Tubulin alpha chain (TUBA1C), Felis catus [M3WFX6]

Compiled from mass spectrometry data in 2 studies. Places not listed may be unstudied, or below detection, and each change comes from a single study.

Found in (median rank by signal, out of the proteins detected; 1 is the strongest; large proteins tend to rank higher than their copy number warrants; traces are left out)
oocytes: #59 of 3200 (1 study)
adipose tissue: #49 of 350 (1 study)
connective tissue: #130 of 1800 (1 study)
skeletal muscle: #410 of 2100 (1 study)